# Aedes aegypti 5569547 (Eukaryotic translation initiation factor 3 subunit B)

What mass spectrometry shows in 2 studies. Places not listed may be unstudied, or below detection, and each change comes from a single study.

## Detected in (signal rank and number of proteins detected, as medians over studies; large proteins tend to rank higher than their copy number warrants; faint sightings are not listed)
- embryo (Aedes aegypti with Wolbachia pipientis) [#270 of 1000 (1 study)]
- testis (Aedes aegypti with Wolbachia pipientis) [#590 of 2400 (1 study)]
- larva [#580 of 860 (1 study)]